Felis catus Small nuclear ribonucleoprotein G (SNRPG)

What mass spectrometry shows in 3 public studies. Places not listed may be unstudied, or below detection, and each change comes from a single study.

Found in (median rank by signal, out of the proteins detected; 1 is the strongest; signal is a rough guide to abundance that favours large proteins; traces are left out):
  connective tissue	#400 of 1800 (1 study)
  blood serum	#630 of 1600 (1 study)
  oocytes	#1100 of 3200 (1 study)
  skeletal muscle	#1400 of 2100 (1 study)